Putative CNGA1-overlapping antisense gene protein (Q8IZM0), Homo sapiens

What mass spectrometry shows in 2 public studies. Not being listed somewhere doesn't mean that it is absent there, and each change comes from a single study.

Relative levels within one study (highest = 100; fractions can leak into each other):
  HuH-6 cells 100, Huh7 cells 79, SNU-182 cells 69, HepG2 cells 44, down to PH5CH hepatocytes 13
  Huh-6 cells 100, Huh7 cells 80, SNU-182 cells 69, HepG2 cells 44, down to PH5CH cells 13

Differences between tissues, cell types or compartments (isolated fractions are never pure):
  HepG2 cells vs PH5CH hepatocytes, in Homo sapiens: 3.2x higher (n=3)